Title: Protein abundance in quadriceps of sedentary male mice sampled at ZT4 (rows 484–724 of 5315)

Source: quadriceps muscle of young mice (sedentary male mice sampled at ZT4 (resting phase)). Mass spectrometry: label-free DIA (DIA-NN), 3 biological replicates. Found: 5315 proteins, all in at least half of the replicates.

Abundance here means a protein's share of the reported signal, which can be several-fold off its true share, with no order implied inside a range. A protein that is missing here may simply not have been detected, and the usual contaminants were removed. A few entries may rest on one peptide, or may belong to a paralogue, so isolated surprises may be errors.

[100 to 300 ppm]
Acp1 (Low molecular weight phosphotyrosine protein phosphatase) [Q9D358]; Ahsg (Alpha-2-HS-glycoprotein) [P29699]; Aldh2 (Aldehyde dehydrogenase, mitochondrial) [P47738]; Aldh4a1 (Delta-1-pyrroline-5-carboxylate dehydrogenase, mitochondrial) [Q8CHT0]; Ank1 (Ankyrin-1) [A0A0R4J1N7]; Anxa5 (Annexin A5) [P48036]; Ap2a1 (AP-2 complex subunit alpha-1) [P17426]; Apoa2 (Apolipoprotein A-II) [P09813]; Aspn (Asporin) [Q99MQ4]; Atox1 (Copper transport protein ATOX1) [O08997]; Atp1b1 (Sodium/potassium-transporting ATPase subunit beta-1) [P14094]; Bckdhb (2-oxoisovalerate dehydrogenase subunit beta, mitochondrial) [Q6P3A8]; Bsg (Basigin) [P18572]; Camk2g (calcium/calmodulin-dependent protein kinase) [Q6ZWS7]; Cand1 (Cullin-associated NEDD8-dissociated protein 1) [Q6ZQ38]; Casq2 (Calsequestrin-2) [O09161].
Cyb5r3 (NADH-cytochrome b5 reductase 3) [Q9DCN2]; Echdc1 (Ethylmalonyl-CoA decarboxylase) [Q9D9V3]; Eef1a1 (Elongation factor 1-alpha 1) [P10126]; Eef1d (Elongation factor 1-delta) [P57776]; Ehbp1l1 (EH domain binding protein 1-like 1) [E9QP49]; Ehd2 (EH domain-containing protein 2) [Q8BH64]; Eif3h (Eukaryotic translation initiation factor 3 subunit H) [Q91WK2]; Eprs1 (Bifunctional glutamate/proline--tRNA ligase) [Q8CGC7]; Esd (S-formylglutathione hydrolase) [Q9R0P3]; Etfdh (Electron transfer flavoprotein-ubiquinone oxidoreductase, mitochondrial) [Q921G7]; Fasn (Fatty acid synthase) [P19096]; Fbp2 (Fructose-1,6-bisphosphatase isozyme 2) [P70695]; Gdi1 (Rab GDP dissociation inhibitor alpha) [P50396]; Glrx3 (Glutaredoxin-3) [Q9CQM9]; Gnb1 (Guanine nucleotide-binding protein G(I)/G(S)/G(T) subunit beta-1) [P62874]; Gpt (Alanine aminotransferase 1) [Q8QZR5].
H2ac4/H2ac6/H2ac7/… (Histone H2A type 1-B) [C0HKE1]; Hdhd2 (Haloacid dehalogenase-like hydrolase domain-containing protein 2) [Q3UGR5]; Hnrnpa3 (Heterogeneous nuclear ribonucleoprotein A3) [Q8BG05]; Hpn (Serine protease hepsin) [O35453]; Hpx (Hemopexin) [Q91X72]; Hspb8 (Heat shock protein beta-8) [Q9JK92]; Ivd (Isovaleryl-CoA dehydrogenase, mitochondrial) [Q9JHI5]; Kgd4 (Alpha-ketoglutarate dehydrogenase component 4) [Q9CQX8]; Lmna (Prelamin-A/C) [P48678]; Lonp1 (Lon protease homolog, mitochondrial) [Q8CGK3]; Lypla1 (Acyl-protein thioesterase 1) [P97823]; Mapk3 (Mitogen-activated protein kinase 3) [Q63844]; mt-Nd3 (NADH-ubiquinone oxidoreductase chain 3) [P03899]; Myl6 (Myosin light polypeptide 6) [Q60605]; Myoz2 (Myozenin-2) [Q9JJW5]; Ndufa1 (NADH dehydrogenase [ubiquinone] 1 alpha subcomplex subunit 1) [O35683].
Ndufa7 (NADH dehydrogenase [ubiquinone] 1 alpha subcomplex subunit 7) [Q9Z1P6]; Ndufb5 (NADH dehydrogenase [ubiquinone] 1 beta subcomplex subunit 5, mitochondrial) [Q9CQH3]; Ndufb7 (NADH dehydrogenase [ubiquinone] 1 beta subcomplex subunit 7) [Q9CR61]; Ndufc2 (NADH dehydrogenase [ubiquinone] 1 subunit C2) [Q9CQ54]; Ndufs8 (NADH dehydrogenase [ubiquinone] iron-sulfur protein 8, mitochondrial) [Q8K3J1]; Oat (Ornithine aminotransferase, mitochondrial) [P29758]; Ola1 (Obg-like ATPase 1) [Q9CZ30]; Pcbp2 (Poly(rC)-binding protein 2) [Q61990]; Pfdn6 (Prefoldin subunit 6) [Q03958]; Pgp (Glycerol-3-phosphate phosphatase) [Q8CHP8]; Pitpna (Phosphatidylinositol transfer protein alpha isoform) [P53810]; Ppp1cb (Serine/threonine-protein phosphatase PP1-beta catalytic subunit) [P62141]; Rhoa (Transforming protein RhoA) [Q9QUI0]; Rpl11 (Large ribosomal subunit protein uL5) [Q9CXW4]; Rps13 (Small ribosomal subunit protein uS15) [P62301]; Rps27a (Ubiquitin-ribosomal protein eS31 fusion protein) [P62983].
Rps4x (Small ribosomal subunit protein eS4) [P62702]; Rpsa (Small ribosomal subunit protein uS2) [P14206]; Scrn3 (Secernin-3) [Q3TMH2]; Sh3glb1 (Endophilin-B1) [Q9JK48]; Slc16a3 (Monocarboxylate transporter 4) [P57787]; Snta1 (Alpha-1-syntrophin) [A2AKD7]; Stac3 (SH3 and cysteine-rich domain-containing protein 3) [Q8BZ71]; Stip1 (Stress-induced-phosphoprotein 1) [Q60864]; Sun2 (SUN domain-containing protein 2) [Q8BJS4]; Synm (Synemin) [Q70IV5]; Synpo2l (Synaptopodin 2-like protein) [B2RQK7]; Tigar (Fructose-2,6-bisphosphatase TIGAR) [Q8BZA9]; Tm6sf1 (Transmembrane 6 superfamily member 1) [P58749]; Tnni1 (Troponin I, slow skeletal muscle) [Q9WUZ5]; Txnrd1 (Thioredoxin reductase 1, cytoplasmic) [Q9JMH6]; Ube2d3 (E2 ubiquitin-conjugating enzyme) [Q9D7F5].
Ube2v2 (Ubiquitin-conjugating enzyme E2 variant 2) [Q9D2M8]; Vapa (Vesicle-associated membrane protein-associated protein A) [Q9WV55].

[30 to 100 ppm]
Abhd11 (sn-1-specific diacylglycerol lipase ABHD11) [Q8K4F5]; Acot2 (Acyl-coenzyme A thioesterase 2, mitochondrial) [Q9QYR9]; Acsl6 (Long-chain-fatty-acid--CoA ligase 6) [Q91WC3]; Ankrd2 (Ankyrin repeat domain-containing protein 2) [Q9WV06]; Anxa7 (Annexin A7) [Q07076]; Appl1 (DCC-interacting protein 13-alpha) [Q8K3H0]; Arf5 (ADP-ribosylation factor 5) [P84084]; Asl (Argininosuccinate lyase) [Q91YI0]; Aspa (Aspartoacylase) [Q8R3P0]; Atp1b3 (Sodium/potassium-transporting ATPase subunit beta-3) [P97370]; Bag3 (BAG family molecular chaperone regulator 3) [Q9JLV1]; Bcat2 (Branched-chain-amino-acid aminotransferase, mitochondrial) [O35855]; Bckdha (2-oxoisovalerate dehydrogenase subunit alpha) [Q3U3J1]; Bdh1 (D-beta-hydroxybutyrate dehydrogenase, mitochondrial) [Q80XN0].
Blvrb (Flavin reductase (NADPH)) [Q923D2]; Calr (Calreticulin) [P14211]; Capn1 (Calpain-1 catalytic subunit) [O35350]; Cavin4 (Caveolae-associated protein 4) [A2AMM0]; Ccdc6 (Coiled-coil domain-containing protein 6) [D3YZP9]; Cltc (Clathrin heavy chain 1) [Q68FD5]; Copb2 (Coatomer subunit beta') [O55029]; Copg1 (Coatomer subunit gamma-1) [Q9QZE5]; Cops2 (COP9 signalosome complex subunit 2) [P61202]; Csrp3 (Cysteine and glycine-rich protein 3) [P50462]; Ctsb (Cathepsin B) [P10605]; Dars2 (Aspartate--tRNA ligase, mitochondrial) [Q8BIP0]; Dhdh (Trans-1,2-dihydrobenzene-1,2-diol dehydrogenase) [Q9DBB8]; Dhrs4 (Dehydrogenase/reductase SDR family member 4) [Q99LB2].
Dhx9 (ATP-dependent RNA helicase A) [A0A087WPL5]; Dmd (Dystrophin) [P11531]; Dnaja2 (DnaJ homolog subfamily A member 2) [Q9QYJ0]; Dnajc11 (DnaJ homolog subfamily C member 11) [Q5U458]; Dnajc19 (Mitochondrial import inner membrane translocase subunit TIM14) [Q9CQV7]; Dnm1l (Dynamin-1-like protein) [Q8K1M6]; Dusp29 (Dual specificity phosphatase 29) [Q8BK84]; Dynll2 (Dynein light chain 2, cytoplasmic) [Q9D0M5]; Ecpas (Proteasome adapter and scaffold protein ECM29) [Q6PDI5]; Eftud2 (116 kDa U5 small nuclear ribonucleoprotein component) [O08810]; Eif3a (Eukaryotic translation initiation factor 3 subunit A) [P23116]; Eif4a2 (Eukaryotic initiation factor 4A-II) [P10630]; Elob (Elongin-B) [P62869]; Eloc (Elongin-C) [P83940].
Farsb (Phenylalanine--tRNA ligase beta subunit) [Q9WUA2]; Fis1 (Mitochondrial fission 1 protein) [Q9CQ92]; Flnb (Filamin-B) [Q80X90]; Fsd2 (Fibronectin type III and SPRY domain-containing protein 2) [Q8BZ52]; Fundc2 (FUN14 domain-containing protein 2) [Q9D6K8]; Glod4 (Glyoxalase domain-containing protein 4) [Q9CPV4]; Gmpr (GMP reductase 1) [Q9DCZ1]; Gpx4 (Glutathione peroxidase) [S4R1E5]; Grhpr (Glyoxylate reductase/hydroxypyruvate reductase) [Q91Z53]; H2az1/H2az2 (Histone H2A.Z) [P0C0S6]; Hacd1 (Very-long-chain (3R)-3-hydroxyacyl-CoA dehydratase) [B9EHK9]; Hibadh (3-hydroxyisobutyrate dehydrogenase, mitochondrial) [Q99L13]; Hibch (3-hydroxyisobutyryl-CoA hydrolase, mitochondrial) [Q8QZS1]; Hnrnpa2b1 (Heterogeneous nuclear ribonucleoproteins A2/B1) [O88569].
Hsd17b10 (3-hydroxyacyl-CoA dehydrogenase type-2) [Q99N15]; Hspa1b (Heat shock 70 kDa protein 1B) [P17879]; Hspb7 (Heat shock protein beta-7) [P35385]; Hspg2 (Basement membrane-specific heparan sulfate proteoglycan core protein) [E9PZ16]; Impa1 (Inositol-1-monophosphatase) [Q3U5R8]; Impdh2 (Inosine-5'-monophosphate dehydrogenase 2) [P24547]; Itgav (Integrin alpha-V) [P43406]; Klhl40 (Kelch-like protein 40) [Q9D783]; Kng1 (Kininogen-1) [O08677]; Kpna3 (Importin subunit alpha-4) [O35344]; Lama2 (Laminin subunit alpha-2) [Q60675]; Lamc1 (Laminin subunit gamma-1) [F8VQJ3]; Lrrc38 (Leucine-rich repeat-containing protein 38) [A2VDH3]; Ly6c1 (Lymphocyte antigen 6C1) [P0CW02].
Manf (Mesencephalic astrocyte-derived neurotrophic factor) [Q9CXI5]; Mapk1 (Mitogen-activated protein kinase 1) [P63085]; Mapk9 (Stress-activated protein kinase JNK) [Q5NCK8]; Mat2b (Methionine adenosyltransferase 2 subunit beta) [Q99LB6]; Mbnl1 (Muscleblind like splicing regulator 1) [A0A0A6YVV8]; Mrc1 (Macrophage mannose receptor 1) [Q61830]; mt-Co3 (Cytochrome c oxidase subunit 3) [P00416]; Mt-Cyb (Cytochrome b) [P00158]; Mtco1 (Cytochrome c oxidase subunit 1) [P00397]; Mtnd1 (NADH-ubiquinone oxidoreductase chain 1) [P03888]; Mtnd4 (NADH-ubiquinone oxidoreductase chain 4) [P03911]; Myh7b (Myosin-7B) [A2AQP0]; Myo18a (Unconventional myosin-XVIIIa) [A0A4Y5WWJ7]; Nampt (Nicotinamide phosphoribosyltransferase) [Q99KQ4].
Naxe (NAD(P)H-hydrate epimerase) [Q8K4Z3]; Ndufa3 (NADH dehydrogenase [ubiquinone] 1 alpha subcomplex subunit 3) [Q9CQ91]; Nedd8 (Ubiquitin-like protein NEDD8) [P29595]; Npepps (Puromycin-sensitive aminopeptidase) [Q11011]; Otub1 (Ubiquitin thioesterase OTUB1) [Q7TQI3]; Oxsr1 (Serine/threonine-protein kinase OSR1) [Q6P9R2]; Pam16 (Mitochondrial import inner membrane translocase subunit TIM16) [Q9CQV1]; Pbxip1 (Pre-B-cell leukemia transcription factor-interacting protein 1) [Q3TVI8]; Pcbp1 (Poly(rC)-binding protein 1) [P60335]; Pdia3 (Protein disulfide-isomerase A3) [P27773]; Pdk2 ([Pyruvate dehydrogenase (acetyl-transferring)] kinase isozyme 2, mitochondrial) [Q9JK42]; Pgam1 (Phosphoglycerate mutase 1) [Q9DBJ1]; Phpt1 (14 kDa phosphohistidine phosphatase) [Q9DAK9]; Plcl2 (Inactive phospholipase C-like protein 2) [Q8K394].
Plin3 (Perilipin-3) [Q9DBG5]; Pls3 (Plastin-3) [Q99K51]; Prkar2a (cAMP-dependent protein kinase type II-alpha regulatory subunit) [Q8K1M3]; Prxl2b (Prostamide/prostaglandin F synthase) [Q9DB60]; Psmc5 (26S proteasome regulatory subunit 8) [P62196]; Psmc6 (26S proteasome regulatory subunit 10B) [P62334]; Psmd7 (26S proteasome non-ATPase regulatory subunit 7) [P26516]; Ptpn11 (Tyrosine-protein phosphatase non-receptor type 11) [P35235]; Pzp (Pregnancy zone protein) [Q61838]; Rac1 (Ras-related C3 botulinum toxin substrate 1) [P63001]; Rack1 (Small ribosomal subunit protein RACK1) [P68040]; Rbbp4 (Histone-binding protein RBBP4) [Q60972]; Rdx (Radixin) [P26043]; Rmnd1 (Required for meiotic nuclear division protein 1 homolog) [Q8CI78].
Rnh1 (Ribonuclease inhibitor) [Q91VI7]; Rpia (Ribose-5-phosphate isomerase) [P47968]; Rpl12 (Large ribosomal subunit protein uL11) [P35979]; Rpl18 (Large ribosomal subunit protein eL18) [P35980]; Rpl30 (Large ribosomal subunit protein eL30) [P62889]; Rpl38 (Large ribosomal subunit protein eL38) [Q9JJI8]; Rpl4 (Large ribosomal subunit protein uL4) [Q9D8E6]; Rpl6 (Large ribosomal subunit protein eL6) [P47911]; Rps10 (Small ribosomal subunit protein eS10) [Q3U9P0]; Rps12 (Small ribosomal subunit protein eS12) [P63323]; Rps15a (Small ribosomal subunit protein uS8) [P62245]; Rps19 (Small ribosomal subunit protein eS19) [Q9CZX8]; Rps23 (Small ribosomal subunit protein uS12) [P62267]; Rps25 (Small ribosomal subunit protein eS25) [P62852].
Rps28 (Small ribosomal subunit protein eS28) [P62858]; Rps3 (Small ribosomal subunit protein uS3) [P62908]; Rps5 (Small ribosomal subunit protein uS7) [P97461]; Rps7 (Small ribosomal subunit protein eS7) [P62082]; Rps8 (Small ribosomal subunit protein eS8) [P62242]; Rps9 (Small ribosomal subunit protein uS4) [Q6ZWN5]; S100a10 (Protein S100-A10) [P08207]; Sacm1l (Phosphatidylinositol-3-phosphatase SAC1) [Q9EP69]; Sars2 (Serine--tRNA ligase, mitochondrial) [Q9JJL8]; Scrn2 (Secernin-2) [Q8VCA8]; Serpinh1 (Serpin H1) [P19324]; Slc25a5 (ADP/ATP translocase 2) [P51881]; Slc37a4 (Solute carrier family 37 (glucose-6-phosphate transporter), member 4) [A0A1L1SUI3]; Sms (Spermine synthase) [P97355].
Smtnl2 (Smoothelin-like protein 2) [Q8CI12]; Sorbs2 (NArgBP2) [A0A0S3CWK3]; Srsf1 (Serine/arginine-rich splicing factor 1) [Q6PDM2]; Svil (Supervillin) [Q8K4L3]; Sypl1 (MARVEL domain-containing protein) [Q3TVX7]; Tkfc (Triokinase/FMN cyclase) [Q8VC30]; Tmem109 (Voltage-gated monoatomic cation channel TMEM109) [Q3UBX0]; Tnnc1 (Troponin C, slow skeletal and cardiac muscles) [P19123]; Tns1 (Tensin-1) [E9Q0S6]; Top3b (DNA topoisomerase 3-beta-1) [Q9Z321]; Tppp3 (Tubulin polymerization-promoting protein family member 3) [Q9CRB6]; Ubac1 (Ubiquitin-associated domain-containing protein 1) [Q8VDI7]; Uchl3 (Ubiquitin carboxyl-terminal hydrolase isozyme L3) [Q9JKB1]; Unc45b (Protein unc-45 homolog B) [Q8CGY6].
Uqcr11 (Cytochrome b-c1 complex subunit 10) [Q9CPX8]; Vamp3 (Vesicle-associated membrane protein 3) [P63024]; Vps35 (Vacuolar protein sorting-associated protein 35) [Q9EQH3]; Wars1 (Tryptophan--tRNA ligase, cytoplasmic) [Q3U6U7]; Ybx3 (Csda protein) [Q68G78].